Proteome of cultured human skin fibroblasts from healthy donors after 48 h starvation (rows 1–144 of 2887)

Skin fibroblasts from healthy people were grown in culture and starved for 48 hours before lysis. These cells served as the untreated controls in a study of adult polyglucosan body disease, a glycogen storage disorder caused by deficiency of the glycogen branching enzyme. Whole-cell lysates were measured by label-free mass spectrometry.

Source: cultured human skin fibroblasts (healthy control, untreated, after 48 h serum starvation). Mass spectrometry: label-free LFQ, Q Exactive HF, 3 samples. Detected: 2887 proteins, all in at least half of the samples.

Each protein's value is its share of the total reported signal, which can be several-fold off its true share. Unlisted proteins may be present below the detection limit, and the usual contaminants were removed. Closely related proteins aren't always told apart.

{"gene_name": "VIM", "accession": "P08670", "protein_name": "Vimentin", "share (%)": 14, "found_in": "3/3"}
{"gene_name": "ACTG1/ACTB", "accession": "P63261", "protein_name": "Actin, cytoplasmic 2", "share (%)": 5.1, "found_in": "3/3"}
{"gene_name": "AHNAK", "accession": "Q09666", "protein_name": "Neuroblast differentiation-associated protein AHNAK", "share (%)": 2.1, "found_in": "3/3"}
{"gene_name": "FLNA", "accession": "P21333", "protein_name": "Filamin-A", "share (%)": 1.6, "found_in": "3/3"}
{"gene_name": "GAPDH", "accession": "P04406", "protein_name": "Glyceraldehyde-3-phosphate dehydrogenase", "share (%)": 1.4, "found_in": "3/3"}
{"gene_name": "PKM", "accession": "P14618", "protein_name": "Pyruvate kinase PKM", "share (%)": 1.4, "found_in": "3/3"}
{"gene_name": "ANXA5", "accession": "P08758", "protein_name": "Annexin A5", "share (%)": 1.4, "found_in": "3/3"}
{"gene_name": "MYH9", "accession": "P35579", "protein_name": "Myosin-9", "share (%)": 1.4, "found_in": "3/3"}
{"gene_name": "PLEC", "accession": "Q15149", "protein_name": "Plectin", "share (%)": 1.2, "found_in": "3/3"}
{"gene_name": "TUBB", "accession": "Q7JJU6", "protein_name": "Tubulin beta chain", "share (%)": 1, "found_in": "3/3"}
{"gene_name": "TUBA1C/TUBA1B/TUBA8", "accession": "Q9BQE3", "protein_name": "Tubulin alpha-1C chain", "share (%)": 1, "found_in": "3/3"}
{"gene_name": "LDHA", "accession": "P00338", "protein_name": "L-lactate dehydrogenase A chain", "share (%)": 0.87, "found_in": "3/3"}
{"gene_name": "ANXA2/ANXA2P2", "accession": "P07355", "protein_name": "Annexin A2", "share (%)": 0.82, "found_in": "3/3"}
{"gene_name": "EEF1A1P5/EEF1A1", "accession": "Q5VTE0", "protein_name": "Putative elongation factor 1-alpha-like 3", "share (%)": 0.81, "found_in": "3/3"}
{"gene_name": "SERPINH1", "accession": "P50454", "protein_name": "Serpin H1", "share (%)": 0.74, "found_in": "3/3"}
{"gene_name": "ANXA1", "accession": "P04083", "protein_name": "Annexin A1", "share (%)": 0.67, "found_in": "3/3"}
{"gene_name": "ATP5F1B", "accession": "P06576", "protein_name": "ATP synthase F(1) complex subunit beta, mitochondrial", "share (%)": 0.63, "found_in": "3/3"}
{"gene_name": "HSPA5", "accession": "P11021", "protein_name": "Endoplasmic reticulum chaperone BiP", "share (%)": 0.62, "found_in": "3/3"}
{"gene_name": "P4HB", "accession": "P07237", "protein_name": "Protein disulfide-isomerase", "share (%)": 0.59, "found_in": "3/3"}
{"gene_name": "HSP90B1", "accession": "P14625", "protein_name": "Endoplasmin", "share (%)": 0.58, "found_in": "3/3"}
{"gene_name": "TLN1", "accession": "Q9Y490", "protein_name": "Talin-1", "share (%)": 0.57, "found_in": "3/3"}
{"gene_name": "ENO1", "accession": "P06733", "protein_name": "Alpha-enolase", "share (%)": 0.52, "found_in": "3/3"}
{"gene_name": "PDIA3", "accession": "P30101", "protein_name": "Protein disulfide-isomerase A3", "share (%)": 0.51, "found_in": "3/3"}
{"gene_name": "LMNA", "accession": "P02545", "protein_name": "Prelamin-A/C", "share (%)": 0.49, "found_in": "3/3"}
{"gene_name": "ALDOA", "accession": "P04075", "protein_name": "Fructose-bisphosphate aldolase A", "share (%)": 0.46, "found_in": "3/3"}
{"gene_name": "ANPEP", "accession": "P15144", "protein_name": "Aminopeptidase N", "share (%)": 0.45, "found_in": "3/3"}
{"gene_name": "ACTN1", "accession": "P12814", "protein_name": "Alpha-actinin-1", "share (%)": 0.45, "found_in": "3/3"}
{"gene_name": "COL6A3", "accession": "P12111", "protein_name": "Collagen alpha-3(VI) chain", "share (%)": 0.43, "found_in": "3/3"}
{"gene_name": "MYOF", "accession": "Q9NZM1", "protein_name": "Myoferlin", "share (%)": 0.43, "found_in": "3/3"}
{"gene_name": "CLTC", "accession": "Q00610", "protein_name": "Clathrin heavy chain 1", "share (%)": 0.43, "found_in": "3/3"}
{"gene_name": "ATP5F1A", "accession": "A5A6H5", "protein_name": "ATP synthase F(1) complex subunit alpha, mitochondrial", "share (%)": 0.42, "found_in": "3/3"}
{"gene_name": "CALR", "accession": "P27797", "protein_name": "Calreticulin", "share (%)": 0.42, "found_in": "3/3"}
{"gene_name": "CKAP4", "accession": "Q07065", "protein_name": "Cytoskeleton-associated protein 4", "share (%)": 0.4, "found_in": "3/3"}
{"gene_name": "Hspa8", "accession": "P63017", "protein_name": "Heat shock cognate 71 kDa protein", "share (%)": 0.4, "found_in": "3/3"}
{"gene_name": "SOD2", "accession": "P04179", "protein_name": "Superoxide dismutase [Mn], mitochondrial", "share (%)": 0.4, "found_in": "3/3"}
{"gene_name": "CAVIN1", "accession": "Q6NZI2", "protein_name": "Caveolae-associated protein 1", "share (%)": 0.38, "found_in": "3/3"}
{"gene_name": "TPM4", "accession": "P67936", "protein_name": "Tropomyosin alpha-4 chain", "share (%)": 0.36, "found_in": "3/3"}
{"gene_name": "VCL", "accession": "P18206", "protein_name": "Vinculin", "share (%)": 0.35, "found_in": "3/3"}
{"gene_name": "PPIA", "accession": "P62937", "protein_name": "Peptidyl-prolyl cis-trans isomerase A", "share (%)": 0.34, "found_in": "3/3"}
{"gene_name": "MSN", "accession": "P26038", "protein_name": "Moesin", "share (%)": 0.33, "found_in": "3/3"}
{"gene_name": "IQGAP1", "accession": "P46940", "protein_name": "Ras GTPase-activating-like protein IQGAP1", "share (%)": 0.33, "found_in": "3/3"}
{"gene_name": "ACTN4", "accession": "O43707", "protein_name": "Alpha-actinin-4", "share (%)": 0.33, "found_in": "3/3"}
{"gene_name": "PFN1", "accession": "P07737", "protein_name": "Profilin-1", "share (%)": 0.32, "found_in": "3/3"}
{"gene_name": "PPIB", "accession": "P23284", "protein_name": "Peptidyl-prolyl cis-trans isomerase B", "share (%)": 0.32, "found_in": "3/3"}
{"gene_name": "MVP", "accession": "Q14764", "protein_name": "Major vault protein", "share (%)": 0.32, "found_in": "3/3"}
{"gene_name": "CFL1", "accession": "P23528", "protein_name": "Cofilin-1", "share (%)": 0.3, "found_in": "3/3"}
{"gene_name": "HSPD1", "accession": "P10809", "protein_name": "60 kDa heat shock protein, mitochondrial", "share (%)": 0.3, "found_in": "3/3"}
{"gene_name": "TPI1", "accession": "P60175", "protein_name": "Triosephosphate isomerase", "share (%)": 0.29, "found_in": "3/3"}
{"gene_name": "SPTAN1", "accession": "Q13813", "protein_name": "Spectrin alpha chain, non-erythrocytic 1", "share (%)": 0.29, "found_in": "3/3"}
{"gene_name": "S100A11", "accession": "P31949", "protein_name": "Protein S100-A11", "share (%)": 0.29, "found_in": "3/3"}
{"gene_name": "YWHAZ", "accession": "P63104", "protein_name": "14-3-3 protein zeta/delta", "share (%)": 0.28, "found_in": "3/3"}
{"gene_name": "GANAB", "accession": "Q14697", "protein_name": "Neutral alpha-glucosidase AB", "share (%)": 0.28, "found_in": "3/3"}
{"gene_name": "DYNC1H1", "accession": "Q14204", "protein_name": "Cytoplasmic dynein 1 heavy chain 1", "share (%)": 0.27, "found_in": "3/3"}
{"gene_name": "CAV1", "accession": "Q03135", "protein_name": "Caveolin-1", "share (%)": 0.27, "found_in": "3/3"}
{"gene_name": "DPYSL2", "accession": "Q16555", "protein_name": "Dihydropyrimidinase-related protein 2", "share (%)": 0.27, "found_in": "3/3"}
{"gene_name": "VAT1", "accession": "Q99536", "protein_name": "Synaptic vesicle membrane protein VAT-1 homolog", "share (%)": 0.26, "found_in": "3/3"}
{"gene_name": "TAGLN2", "accession": "P37802", "protein_name": "Transgelin-2", "share (%)": 0.25, "found_in": "3/3"}
{"gene_name": "EEF2", "accession": "P13639", "protein_name": "Elongation factor 2", "share (%)": 0.24, "found_in": "3/3"}
{"gene_name": "PGK1", "accession": "P00558", "protein_name": "Phosphoglycerate kinase 1", "share (%)": 0.24, "found_in": "3/3"}
{"gene_name": "PRDX1", "accession": "Q06830", "protein_name": "Peroxiredoxin-1", "share (%)": 0.24, "found_in": "3/3"}
{"gene_name": "S100A6", "accession": "P06703", "protein_name": "Protein S100-A6", "share (%)": 0.24, "found_in": "3/3"}
{"gene_name": "Ywhae", "accession": "P62259", "protein_name": "14-3-3 protein epsilon", "share (%)": 0.24, "found_in": "3/3"}
{"gene_name": "MYO1D", "accession": "O94832", "protein_name": "Unconventional myosin-Id", "share (%)": 0.23, "found_in": "3/3"}
{"gene_name": "HSP90AB1/HSP90AB3P", "accession": "P08238", "protein_name": "Heat shock protein HSP 90-beta", "share (%)": 0.23, "found_in": "3/3"}
{"gene_name": "CYB5R3", "accession": "P00387", "protein_name": "NADH-cytochrome b5 reductase 3", "share (%)": 0.23, "found_in": "3/3"}
{"gene_name": "CALU", "accession": "O43852", "protein_name": "Calumenin", "share (%)": 0.23, "found_in": "3/3"}
{"gene_name": "PDIA6", "accession": "Q15084", "protein_name": "Protein disulfide-isomerase A6", "share (%)": 0.23, "found_in": "3/3"}
{"gene_name": "LGALS1", "accession": "P09382", "protein_name": "Galectin-1", "share (%)": 0.23, "found_in": "3/3"}
{"gene_name": "GSTP1", "accession": "P09211", "protein_name": "Glutathione S-transferase P", "share (%)": 0.23, "found_in": "3/3"}
{"gene_name": "SPTBN1", "accession": "Q01082", "protein_name": "Spectrin beta chain, non-erythrocytic 1", "share (%)": 0.22, "found_in": "3/3"}
{"gene_name": "TKT", "accession": "P29401", "protein_name": "Transketolase", "share (%)": 0.22, "found_in": "3/3"}
{"gene_name": "HSPA9", "accession": "P38646", "protein_name": "Stress-70 protein, mitochondrial", "share (%)": 0.22, "found_in": "3/3"}
{"gene_name": "HSPB1", "accession": "P04792", "protein_name": "Heat shock protein beta-1", "share (%)": 0.21, "found_in": "3/3"}
{"gene_name": "GSN", "accession": "P06396", "protein_name": "Gelsolin", "share (%)": 0.21, "found_in": "3/3"}
{"gene_name": "PGAM1", "accession": "P18669", "protein_name": "Phosphoglycerate mutase 1", "share (%)": 0.2, "found_in": "3/3"}
{"gene_name": "LRP1", "accession": "Q07954", "protein_name": "Prolow-density lipoprotein receptor-related protein 1", "share (%)": 0.19, "found_in": "3/3"}
{"gene_name": "CTSB", "accession": "P07858", "protein_name": "Cathepsin B", "share (%)": 0.19, "found_in": "3/3"}
{"gene_name": "MYO1C", "accession": "O00159", "protein_name": "Unconventional myosin-Ic", "share (%)": 0.19, "found_in": "3/3"}
{"gene_name": "COL6A1", "accession": "P12109", "protein_name": "Collagen alpha-1(VI) chain", "share (%)": 0.19, "found_in": "3/3"}
{"gene_name": "COL1A1", "accession": "P02452", "protein_name": "Collagen alpha-1(I) chain", "share (%)": 0.19, "found_in": "3/3"}
{"gene_name": "HADHA", "accession": "P40939", "protein_name": "Trifunctional enzyme subunit alpha, mitochondrial", "share (%)": 0.18, "found_in": "3/3"}
{"gene_name": "Vcp", "accession": "Q01853", "protein_name": "Transitional endoplasmic reticulum ATPase", "share (%)": 0.18, "found_in": "3/3"}
{"gene_name": "CALD1", "accession": "Q05682", "protein_name": "Caldesmon", "share (%)": 0.18, "found_in": "3/3"}
{"gene_name": "GLUD1/GLUD2", "accession": "P00367", "protein_name": "Glutamate dehydrogenase 1, mitochondrial", "share (%)": 0.18, "found_in": "3/3"}
{"gene_name": "UBA1", "accession": "P22314", "protein_name": "Ubiquitin-like modifier-activating enzyme 1", "share (%)": 0.18, "found_in": "3/3"}
{"gene_name": "EHD2", "accession": "Q9NZN4", "protein_name": "EH domain-containing protein 2", "share (%)": 0.17, "found_in": "3/3"}
{"gene_name": "TUBB4B", "accession": "P68371", "protein_name": "Tubulin beta-4B chain", "share (%)": 0.17, "found_in": "3/3"}
{"gene_name": "PLIN3", "accession": "O60664", "protein_name": "Perilipin-3", "share (%)": 0.17, "found_in": "3/3"}
{"gene_name": "CAP1", "accession": "Q01518", "protein_name": "Adenylyl cyclase-associated protein 1", "share (%)": 0.17, "found_in": "3/3"}
{"gene_name": "STAT1", "accession": "P42224", "protein_name": "Signal transducer and activator of transcription 1-alpha/beta", "share (%)": 0.16, "found_in": "3/3"}
{"gene_name": "LAMP1", "accession": "P11279", "protein_name": "Lysosome-associated membrane glycoprotein 1", "share (%)": 0.16, "found_in": "3/3"}
{"gene_name": "HSPA1B/HSPA1A", "accession": "P0DMV9", "protein_name": "Heat shock 70 kDa protein 1B", "share (%)": 0.16, "found_in": "3/3"}
{"gene_name": "YWHAB", "accession": "P31946", "protein_name": "14-3-3 protein beta/alpha", "share (%)": 0.16, "found_in": "3/3"}
{"gene_name": "SCARB2", "accession": "Q14108", "protein_name": "Lysosome membrane protein 2", "share (%)": 0.16, "found_in": "3/3"}
{"gene_name": "RPN2", "accession": "P04844", "protein_name": "Dolichyl-diphosphooligosaccharide--protein glycosyltransferase subunit 2", "share (%)": 0.16, "found_in": "3/3"}
{"gene_name": "YWHAQ", "accession": "P27348", "protein_name": "14-3-3 protein theta", "share (%)": 0.16, "found_in": "3/3"}
{"gene_name": "AKR1C1", "accession": "Q04828", "protein_name": "Aldo-keto reductase family 1 member C1", "share (%)": 0.16, "found_in": "3/3"}
{"gene_name": "MDH2", "accession": "P40926", "protein_name": "Malate dehydrogenase, mitochondrial", "share (%)": 0.15, "found_in": "3/3"}
{"gene_name": "CTSD", "accession": "P07339", "protein_name": "Cathepsin D", "share (%)": 0.15, "found_in": "3/3"}
{"gene_name": "TUBB6", "accession": "Q9BUF5", "protein_name": "Tubulin beta-6 chain", "share (%)": 0.15, "found_in": "3/3"}
{"gene_name": "AHNAK2", "accession": "Q8IVF2", "protein_name": "Protein AHNAK2", "share (%)": 0.15, "found_in": "3/3"}
{"gene_name": "TAGLN", "accession": "Q01995", "protein_name": "Transgelin", "share (%)": 0.15, "found_in": "3/3"}
{"gene_name": "RPN1", "accession": "P04843", "protein_name": "Dolichyl-diphosphooligosaccharide--protein glycosyltransferase subunit 1", "share (%)": 0.15, "found_in": "3/3"}
{"gene_name": "MYL6", "accession": "P60660", "protein_name": "Myosin light polypeptide 6", "share (%)": 0.14, "found_in": "3/3"}
{"gene_name": "PRDX6", "accession": "P30041", "protein_name": "Peroxiredoxin-6", "share (%)": 0.14, "found_in": "3/3"}
{"gene_name": "CANX", "accession": "P27824", "protein_name": "Calnexin", "share (%)": 0.14, "found_in": "3/3"}
{"gene_name": "GDI2", "accession": "P50395", "protein_name": "Rab GDP dissociation inhibitor beta", "share (%)": 0.14, "found_in": "3/3"}
{"gene_name": "PLS3", "accession": "P13797", "protein_name": "Plastin-3", "share (%)": 0.14, "found_in": "3/3"}
{"gene_name": "FLNB", "accession": "O75369", "protein_name": "Filamin-B", "share (%)": 0.13, "found_in": "3/3"}
{"gene_name": "RTN4", "accession": "Q9NQC3", "protein_name": "Reticulon-4", "share (%)": 0.13, "found_in": "3/3"}
{"gene_name": "GPNMB", "accession": "Q14956", "protein_name": "Transmembrane glycoprotein NMB", "share (%)": 0.13, "found_in": "3/3"}
{"gene_name": "HSP90AA1", "accession": "P07900", "protein_name": "Heat shock protein HSP 90-alpha", "share (%)": 0.13, "found_in": "3/3"}
{"gene_name": "LGALS3", "accession": "P17931", "protein_name": "Galectin-3", "share (%)": 0.13, "found_in": "3/3"}
{"gene_name": "TGFBI", "accession": "Q15582", "protein_name": "Transforming growth factor-beta-induced protein ig-h3", "share (%)": 0.13, "found_in": "3/3"}
{"gene_name": "SEPTIN2", "accession": "Q15019", "protein_name": "Septin-2", "share (%)": 0.13, "found_in": "3/3"}
{"gene_name": "GPI", "accession": "P06744", "protein_name": "Glucose-6-phosphate isomerase", "share (%)": 0.13, "found_in": "3/3"}
{"gene_name": "HADHB", "accession": "P55084", "protein_name": "Trifunctional enzyme subunit beta, mitochondrial", "share (%)": 0.13, "found_in": "3/3"}
{"gene_name": "RPLP2", "accession": "P05387", "protein_name": "Large ribosomal subunit protein P2", "share (%)": 0.13, "found_in": "3/3"}
{"gene_name": "ITGB1", "accession": "P05556", "protein_name": "Integrin beta-1", "share (%)": 0.13, "found_in": "3/3"}
{"gene_name": "ANXA6", "accession": "P08133", "protein_name": "Annexin A6", "share (%)": 0.13, "found_in": "3/3"}
{"gene_name": "LDHB", "accession": "P07195", "protein_name": "L-lactate dehydrogenase B chain", "share (%)": 0.13, "found_in": "3/3"}
{"gene_name": "TNC", "accession": "P24821", "protein_name": "Tenascin", "share (%)": 0.12, "found_in": "3/3"}
{"gene_name": "NME2/NME2P1", "accession": "P22392", "protein_name": "Nucleoside diphosphate kinase B", "share (%)": 0.12, "found_in": "3/3"}
{"gene_name": "SLC25A6", "accession": "P12236", "protein_name": "ADP/ATP translocase 3", "share (%)": 0.12, "found_in": "3/3"}
{"gene_name": "SLC25A3", "accession": "Q00325", "protein_name": "Solute carrier family 25 member 3", "share (%)": 0.12, "found_in": "3/3"}
{"gene_name": "EIF4A1", "accession": "P60842", "protein_name": "Eukaryotic initiation factor 4A-I", "share (%)": 0.12, "found_in": "3/3"}
{"gene_name": "FN1", "accession": "P02751", "protein_name": "Fibronectin", "share (%)": 0.12, "found_in": "3/3"}
{"gene_name": "PHB2", "accession": "Q99623", "protein_name": "Prohibitin-2", "share (%)": 0.12, "found_in": "3/3"}
{"gene_name": "UGDH", "accession": "O60701", "protein_name": "UDP-glucose 6-dehydrogenase", "share (%)": 0.12, "found_in": "3/3"}
{"gene_name": "EEA1", "accession": "Q15075", "protein_name": "Early endosome antigen 1", "share (%)": 0.12, "found_in": "3/3"}
{"gene_name": "ARHGAP18", "accession": "Q8N392", "protein_name": "Rho GTPase-activating protein 18", "share (%)": 0.12, "found_in": "2/3"}
{"gene_name": "ATP1A1", "accession": "P05023", "protein_name": "Sodium/potassium-transporting ATPase subunit alpha-1", "share (%)": 0.11, "found_in": "3/3"}
{"gene_name": "PDIA4", "accession": "P13667", "protein_name": "Protein disulfide-isomerase A4", "share (%)": 0.11, "found_in": "3/3"}
{"gene_name": "DPP4", "accession": "P27487", "protein_name": "Dipeptidyl peptidase 4", "share (%)": 0.11, "found_in": "3/3"}
{"gene_name": "Hnrnpk", "accession": "P61979", "protein_name": "Heterogeneous nuclear ribonucleoprotein K", "share (%)": 0.11, "found_in": "3/3"}
{"gene_name": "GARS1", "accession": "P41250", "protein_name": "Glycine--tRNA ligase", "share (%)": 0.11, "found_in": "3/3"}
{"gene_name": "MAP4", "accession": "P27816", "protein_name": "Microtubule-associated protein 4", "share (%)": 0.11, "found_in": "3/3"}
{"gene_name": "PTGIS", "accession": "Q16647", "protein_name": "Prostacyclin synthase", "share (%)": 0.11, "found_in": "3/3"}
{"gene_name": "PHB1", "accession": "P35232", "protein_name": "Prohibitin 1", "share (%)": 0.1, "found_in": "3/3"}
{"gene_name": "EHD1", "accession": "Q9H4M9", "protein_name": "EH domain-containing protein 1", "share (%)": 0.1, "found_in": "3/3"}
{"gene_name": "S100A4", "accession": "P26447", "protein_name": "Protein S100-A4", "share (%)": 0.1, "found_in": "3/3"}
{"gene_name": "NPM1", "accession": "P06748", "protein_name": "Nucleophosmin", "share (%)": 0.1, "found_in": "3/3"}
{"gene_name": "CLIC1", "accession": "O00299", "protein_name": "Chloride intracellular channel protein 1", "share (%)": 0.1, "found_in": "3/3"}
{"gene_name": "SEPTIN11", "accession": "Q9NVA2", "protein_name": "Septin-11", "share (%)": 0.1, "found_in": "3/3"}

Values are each protein's share of the total measured signal, not absolute amounts. Vimentin leads the list, followed by cytoplasmic actin, AHNAK and filamin-A, a cytoskeleton-heavy pattern typical of cultured mesenchymal cells. Collagen-handling proteins such as the collagen chaperone serpin H1 and prolyl 4-hydroxylase subunit P4HB, together with collagen VI, reflect the matrix-secreting role of fibroblasts. The muscle actin entry most likely reflects peptides shared with the smooth-muscle actin that cultured fibroblasts express.